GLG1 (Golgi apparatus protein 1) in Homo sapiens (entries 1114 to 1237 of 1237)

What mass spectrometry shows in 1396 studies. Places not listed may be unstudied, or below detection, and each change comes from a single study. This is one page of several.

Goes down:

  RUNX1 depletion vs control, in RNA-crosslinked protein interphase (OOPS) from human KU812 cells: 1.6× (n=3)
  hepatocellular carcinoma vs intrahepatic cholangiocarcinoma on normal liver, in fresh-frozen tumour tissue from patients with liver or bile duct cancers: 2.8× (n=6)
  LNCaP prostate cancer cells vs benign RWPE-1 cells, both in MEM, in human LNCaP prostate cancer cells vs human RWPE-1 benign prostate epithelial cells: 1.5× (n=3)
  long-term estrogen-deprived (LTED) vs parental, both serum-starved and unstimulated, in human MCF7 breast cancer cells: 2.5× (n=3)
  long-term estrogen-deprived (LTED) cells in their own estrogen-free medium vs parental cells in normal medium, in human MCF7 breast cancer cells: 2.1× (n=3)
  long-term estrogen deprivation vs parental regular medium, in human MCF7 breast cancer cells: 1.9× (n=3)
  CD44 siRNA knockdown vs control, in human MDA-MB-231 breast cancer cells: 1.4× (n=3)
  palbociclib (7 days) vs DMSO, in serum-free culture medium of human MDA-MB-231 breast cancer cells: 1.6× (n=3)
  MDA-MB-231 triple-negative breast cancer cells vs non-tumorigenic MCF-10A cells, in human MDA-MB-231 breast cancer cells vs human MCF-10A breast epithelial cells: 7.3× (n=9)
  CPYPP (10 µM, 24 h) vs untreated, in human MDA-MB-435 cells: 3.1× (n=2)
  COX4I1 sgRNA vs control sgRNA, in mitochondria isolated from human MOLM-13 Cas9-expressing leukemia cells: 1.4× (n=3)
  M1 polarization (LPS + IFN-gamma) vs M2 polarization (IL-4 + IL-13), in in vitro polarized macrophages derived from blood monocytes of healthy donors: 1.6× (n=3)
  radioresistant OE33R vs parental radiosensitive OE33P, in human OE33 oesophageal adenocarcinoma cells: 2.5× (n=4)
  500 nM brequinar (7 days) vs DMSO, in human PaTu-8902 pancreatic cancer cells: 1.4× (n=3)
  5 uM brequinar (7 days) vs DMSO, in human PaTu-8902 pancreatic cancer cells: 1.7× (n=3)
  diclofenac (6 h) vs untreated, in primary human hepatocytes in culture: 1.6× (n=3)
  JNJ-64619178 plus indisulam (96 h) vs DMSO, in human PSN1 pancreatic cancer cells: 1.8× (n=8)
  ZNF217 knockout vs wild type, in human RC-K8 lymphoma cell clones: 2× (n=4)
  STAU1 knockdown vs control, in human RD embryonal rhabdomyosarcoma cells: 1.9× (n=3)
  doxycycline-induced EWSR1-FLI1 knockdown vs untreated, in human RD-ES Ewing sarcoma cells with doxycycline-inducible EWSR1-FLI1 shRNA: 1.8× (n=3)
  day 3 vs day 0 of neuronal induction, 3D culture, in human ReNcell neural stem cells differentiated into neurons: 1.3× (n=2)
  12 h after enzymatic dissociation vs undissociated monolayer, in human induced pluripotent stem cell-derived retinal pigment epithelium monolayers: 1.4× (n=3)
  vemurafenib-resistant vs vemurafenib-sensitive parental cells, in human RKO colon carcinoma cells: 1.7× (n=7)
  enlarged cells vs contact-inhibited cells, both in palbociclib for 6 days, in human RPE1 cells arrested in G1 with palbociclib: 1.5× (n=3)
  KSFM vs MEM culture medium in RWPE-1 cells, in human RWPE-1 benign prostate epithelial cells: 1.7× (n=3)
  10 µM TBBPA vs DMSO (8 days), in in vitro differentiated human SGBS adipocytes: 1.6× (n=4)
  10 µM TBBPS vs DMSO (8 days), in in vitro differentiated human SGBS adipocytes: 1.5× (n=4)
  differentiation for 10 days vs undifferentiated, wild type, in human SH-SY5Y neuroblastoma cells: 2.6× (n=3)
  Japanese encephalitis virus infection vs mock, in human SK-N-SH neuroblastoma cells: 1.8× (n=3)
  West Nile virus infection vs mock, in human SK-N-SH neuroblastoma cells: 2.4× (n=3)
  periprosthetic joint infection vs non-infectious arthroplasty failure, in sonicate fluid from arthroplasty components removed at revision surgery from people: 2.1× (n=24)
  chronic vs acute stimulation at day 6, in in vitro stimulated primary human T cells: 1.7× (n=3)
  chronic vs acute stimulation at day 8, in in vitro stimulated primary human T cells: 1.7× (n=3)
  MVA infection (4 h) vs mock-infected (4 h), in PMA-differentiated human THP-1 macrophages: 3× (n=2)
  MVA infection (12 h) vs mock-infected (12 h), in PMA-differentiated human THP-1 macrophages: 3.7× (n=2)
  MVA infection with cytosine arabinoside (12 h) vs mock-infected (12 h), in PMA-differentiated human THP-1 macrophages: 3.7× (n=2)
  heat-inactivated MVA (12 h) vs mock-infected (12 h), in PMA-differentiated human THP-1 macrophages: 2.3× (n=2)
  lytic reactivation vs latent, both UV-crosslinked, in XRNAX interphase extracts from KSHV-infected human TREx-BCBL1-RTA cells: quantified only in latent UV (n=2)
  temozolomide for 3 days vs untreated, in human U251 glioblastoma cells under continuous temozolomide treatment: 1.6× (n=5)
  temozolomide for 6 days vs untreated, in human U251 glioblastoma cells under continuous temozolomide treatment: 3.9× (n=5)
  temozolomide for 10 days vs untreated, in human U251 glioblastoma cells under continuous temozolomide treatment: 1.6× (n=5)
  CPSF6 knockdown vs non-silencing control, both at 32 °C, in human U-2 OS osteosarcoma cells: 1.7× (n=4)
  32 °C vs 37 °C in CPSF6 knockdown cells, in human U-2 OS osteosarcoma cells: 1.8× (n=4)
  H2O2 (60 min) vs untreated, in chromatin fraction of human U2OS cells: 1.6× (n=4)
  recipients 4 weeks after transplantation vs donors before transplantation, in urine of people in living kidney transplantation: 2.1× (n=23)
  TA shRNA knockdown vs wild type (10 days), in human WaGa Merkel cell carcinoma cells: 1.6× (n=3)

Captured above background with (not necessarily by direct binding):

  AHA-labeled newly synthesized protein enrichment vs methionine-only negative control, both untreated, in newly synthesized proteins enriched by click chemistry from culture medium of human A375 melanoma cells: quantified only in AHA control (n=4)
  HA-calnexin pull-down vs HA tag alone, mock-infected, in anti-HA pull-downs from human A549 cells constitutively expressing HA-tagged proteins: quantified only in CNX mock (n=4)
  wild-type KRAS PhastID pull-down vs no-bait control, in PhastID proximity-labeling streptavidin pull-downs from human A549 cells: 12× (n=3)
  KRAS G12C PhastID pull-down vs no-bait control, in PhastID proximity-labeling streptavidin pull-downs from human A549 cells: 15× (n=3)
  KRAS G12D PhastID pull-down vs no-bait control, in PhastID proximity-labeling streptavidin pull-downs from human A549 cells: 7.3× (n=3)
  KRAS G12V PhastID pull-down vs no-bait control, in PhastID proximity-labeling streptavidin pull-downs from human A549 cells: 8.1× (n=3)
  FLAG-PLIN5 pull-down vs FLAG-β-Gal pull-down, in anti-FLAG pull-downs from human AC16 cardiomyocytes: quantified only in PLIN5 wt IP (n=3)
  FLAG-PLIN5(Δ461-463) pull-down vs FLAG-β-Gal pull-down, in anti-FLAG pull-downs from human AC16 cardiomyocytes: quantified only in PLIN5 Δ461-463 IP (n=3)
  RP11-433J24.5 microprotein pull-down vs FLAG control, in anti-FLAG pull-downs from human cells expressing FLAG-tagged constructs: 3.7× (n=3)
  tcDNA phosphorothioate SSO pull-down vs beads alone, in streptavidin bead pull-downs from lysates of differentiated human KM571 muscle cells: 6.1× (n=3)
  tcDNA TSB-C1 pull-down vs beads alone, in streptavidin bead pull-downs from lysates of differentiated human KM571 muscle cells: 5.1× (n=3)
  tcDNA TSB-T3 pull-down vs beads alone, in streptavidin bead pull-downs from lysates of differentiated human KM571 muscle cells: 7.2× (n=3)
  x-alk-TA probe with UV vs without UV, in neutravidin pull-downs of clicked probe-labeled proteins from human epithelial cancer cells: 6.1× (n=4)
  V5-MOSPD2 pull-down vs untagged control pull-down, in anti-V5 nanobody pull-downs from Toxoplasma gondii ME49-infected human foreskin fibroblasts: quantified only in V5-MOSPD2 bait (n=2)
  HA lysosome IP vs FLAG control IP, both DMSO-treated, in lysosome immunoprecipitates (LysoIP, HA-tagged) from patient-derived glioblastoma stem-like cells vs FLAG-tag control immunoprecipitates from patient-derived glioblastoma stem-like cells: 14× (n=4)
  HA lysosome IP vs FLAG control IP, both mepazine-treated, in lysosome immunoprecipitates (LysoIP, HA-tagged) from patient-derived glioblastoma stem-like cells vs FLAG-tag control immunoprecipitates from patient-derived glioblastoma stem-like cells: 13× (n=4)
  10 uM Rabazi probe vs 10 uM rabeprazole without azide, in probe-labelling pull-downs from human HEK293 MSR cells: 3.2× (n=3)
  TMEM192-3xHA vs TMEM192-2xFLAG IP, in parental cells, in lysosome immunoprecipitations from human 293T cells expressing tagged TMEM192: 6.8× (n=4)
  TMEM192-3xHA vs TMEM192-2xFLAG IP, in TECPR2 mutant cells, in lysosome immunoprecipitations from human 293T cells expressing tagged TMEM192: 5.4× (n=4)
  biotinylated glycoproteins vs non-biotinylated background, TECPR2 mutant cells, in culture medium of human 293T cells: 6× (n=4)
  YnPal probe vs palmitic acid control, in NeutrAvidin pull-downs of clicked lipid-probe-labelled proteins from human HEK293T cells: 5.1× (n=2)
  GPER1-APEX2 proximity labelling vs APEX2-NES control, in streptavidin pull-downs of biotinylated proteins from human HEK293T cells transiently expressing APEX2 fusion proteins: 24× (n=3)
  GPER1-APEX2 with estradiol vs APEX2-NES control, in streptavidin pull-downs of biotinylated proteins from human HEK293T cells transiently expressing APEX2 fusion proteins: 26× (n=3)
  MCP-BEL1-VP16x2 pull-down vs unfused MCP pull-down, in anti-FLAG pull-downs from human HEK293T cells expressing dCas9 and a CXCR4-targeting gRNA: quantified only in BEL1-VP16x2 (n=4)
  MCP-VP16x2-BEL1 pull-down vs unfused MCP pull-down, in anti-FLAG pull-downs from human HEK293T cells expressing dCas9 and a CXCR4-targeting gRNA: quantified only in VP16x2-BEL1 (n=4)
  MCP-VIRF2-ICP4-11-MLLx3 pull-down vs unfused MCP pull-down, in anti-FLAG pull-downs from human HEK293T cells expressing dCas9 and a CXCR4-targeting gRNA: quantified only in VIRF2-ICP4-MLLx3 (n=4)
  TurboID-TMEM120A vs TurboID-NES, in streptavidin pull-downs from ER membrane fractions of human HEK293T cells treated with oleic acid: 6.9× (n=3)
  FLAG-BAD pull-down vs empty vector pull-down, in anti-FLAG pull-downs from human HKE3 colon cancer cells: 3.3× (n=6)
  anti-AAK1 IP from wild-type vs AAK1 knockout cells, in anti-AAK1 immunoprecipitates from human hTERT RPE1 cells: 5.5× (n=4)
  GFP-TSPN6 pull-down vs GFP alone, in anti-GFP pull-downs from human MCF-7 cells overexpressing GFP-tagged proteins vs anti-GFP pull-downs from human MCF-7 cells overexpressing GFP: 4× (n=4)
  GFP-GABARAPL2 pull-down vs GFP-3xFLAG alone, in anti-GFP pull-downs from human MCF-7 cells expressing doxycycline-induced GFP-tagged proteins: quantified only in GABARAPL2 (n=4)
  GFP-LC3B pull-down vs GFP-3xFLAG alone, in anti-GFP pull-downs from human MCF-7 cells expressing doxycycline-induced GFP-tagged proteins: quantified only in LC3B (n=4)
  Ac4GalNAz-labelled pull-down vs vehicle (DMSO) pull-down, in streptavidin pull-downs of newly synthesized extracellular matrix proteins from human NCI-H358 lung carcinoma cells grown in decellularized rat lung scaffolds: 5.2× (n=3)
  FLAG-CT45 pull-down vs FLAG alone, in anti-FLAG pull-downs from human OVCAR5 cells: quantified only in FLAG-CT45 (n=3)
  OB-b3 probe vs parent compound OB-b alone, in streptavidin-type (NeutrAvidin) enrichment of probe-labelled proteins from human SJSA-1 cells: quantified only in probe (n=4)
  Flag-Tet2CD pull-down vs empty vector pull-down, in anti-FLAG pull-downs from human SW480 colon cancer cells: quantified only in SW480 Tet2CD (n=3, technical repeats)

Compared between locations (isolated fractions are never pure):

  embryonal carcinoma cells vs foreskin fibroblasts, in Homo sapiens: 4.9× lower (n=3)
  late vs early endosomes, infected without amphotericin B, in Homo sapiens A549 cells: 1.9× lower (n=3)
  adipocyte-fraction EVs vs stromal vascular fraction EVs, in Homo sapiens extracellular vesicles: 16× higher (n=11)
  primary adipocytes vs stromal vascular fraction, in Homo sapiens: 3.1× lower (n=7)
  anion exchange early peak vs protein extract, in guanidine-HCl extracts of thoracic aortic aneurysm tissue from patients: 8.2× higher (n=3)
  anion exchange late peak vs protein extract, in guanidine-HCl extracts of thoracic aortic aneurysm tissue from patients: 4.4× higher (n=4)
  heparin cation exchange peak vs protein extract, in guanidine-HCl extracts of thoracic aortic aneurysm tissue from patients: 10× higher (n=4)
  density fraction 4 (endo-lysosomal-enriched EVs) vs fraction 1 (plasma membrane-enriched EVs), in extracellular vesicles isolated by density gradient from postmortem brain tissue of individuals with Alzheimer's disease: 2.1× higher (n=8)
  immune-enriched vs tumor-enriched cellular neighborhood, in archival FFPE triple-negative breast cancer tissue, laser-microdissected cellular neighborhoods: 1.9× lower (n=4)
  CAF secretome vs colorectal cancer cell secretome, in Homo sapiens culture medium: 1.4× lower (n=9)
  membrane/organelle fraction vs cytosol, resting cells, in Homo sapiens CD4+ T cells: 3.7× higher (n=3)
  exomeres vs extracellular vesicle pellet, 2D culture, in conditioned medium of human DiFi colorectal cancer cells: 2.5× higher (n=3)
  supermeres vs extracellular vesicle pellet, 2D culture, in conditioned medium of human DiFi colorectal cancer cells: 2.3× higher (n=3)
  heavy EVs vs small EVs, in conditioned medium of human DiFi colorectal cancer cells grown in a 3D hollow-fiber bioreactor: 3.9× higher (n=4)
  nuclear vs cytoplasmic fraction, mock-infected, in Homo sapiens foreskin fibroblasts: 1.6× higher (n=3)
  immortalized HCMEC/D3 cells vs primary HBMVEC, in Homo sapiens: 3.7× lower (n=3)
  HCT116 vs HCT15 cells, both with BSA vehicle, in Homo sapiens: 2.1× higher (n=6)
  nuclear fraction vs cytoplasmic fraction, in Homo sapiens HEK293F cells: 3.8× higher (n=4)
  microsomes vs cell lysate, in human HEK293T cells expressing cleavable epitope-tagged REEP5: 2× higher (n=3)
  microsomes vs cell lysate, in human HEK293T cells expressing cleavable epitope-tagged SEC61b: 3.5× higher (n=3)
  hepatic stellate cells vs hepatocytes, in Homo sapiens: 6.9× higher (n=3)
  HepG2 cells vs PH5CH hepatocytes, in Homo sapiens: 2.5× higher (n=3)
  HLE cells vs PH5CH hepatocytes, in Homo sapiens: 2× lower (n=3)
  Huh-7 Lunet hepatoma cells vs HEK293 cells, in Homo sapiens: 3.1× higher (n=4)
  hiPS cells vs HEK293 cells, both carrying inducible KRAB-dCas9, in Homo sapiens: 6.2× higher (n=3)
  neurites vs somata, wild-type ZNF804A, in Homo sapiens iPSC-derived cortical neurons: 1.7× lower (n=5)
  100,000 g pellet vs 10,000 g pellet, in extracellular vesicles from conditioned medium of human Jurkat cells: 2.6× higher (n=3)
  CD44-negative GLAST-negative oligodendrocyte-like cells vs CD44-positive GLAST-positive astrocyte-like cells, in sorted cells of the IDH1-mutant astrocytoma-derived line LGG275 after growth factor withdrawal: 1.8× lower (n=3)
  liver sinusoidal endothelial cells vs hepatocytes, in Homo sapiens: 4× higher (n=3)
  low-density vs normal-density neutrophils, both from G-CSF-treated donors, in Homo sapiens: 2.7× higher (n=6)
  blood vessels vs alveoli, in laser-microdissected formalin-fixed paraffin-embedded lung sections from people with idiopathic pulmonary fibrosis: 4.3× higher (n=3)
  MCF-7 vs HEK293 cells, in Homo sapiens: 2.2× higher (n=3)
  MoVes vs small EVs, in extracellular vesicles from human MDA-MB-231 breast cancer cells: 3.7× higher (n=3)
  extracellular vesicle fraction vs soluble factor fraction, in serum-free conditioned medium of human MRC5 lung fibroblasts: 4.1× higher (n=5)
  hSYN1::dTomato+ neurons vs SOX2::EGFP+ progenitors at day 60, in Homo sapiens: 1.3× higher (n=3)
  islets vs exocrine tissue, non-pregnant, in Homo sapiens: 2.2× higher (n=6)
  RKO cells vs iPSCs, in Homo sapiens: 1.7× lower (n=3)
  tumor cell compartment vs stroma compartment, primary tumor, in Homo sapiens: quantified only in Primary tumor (n=12)
  extruded nanovesicles vs whole cell lysate, in Homo sapiens trophectoderm stem cells: 2.5× higher (n=5)
  extracellular vesicles vs whole cell lysate, in Homo sapiens trophectoderm stem cells: 2.7× lower (n=6)
  whole adipose tissue vs stromal vascular fraction, in Homo sapiens: 1.8× lower (n=7)

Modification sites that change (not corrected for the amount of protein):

  S416 phosphorylation (Q92896): 10% serum (10 min) vs untreated, in human cardiac myocytes (HCM) in culture: 3.1× lower (n=4)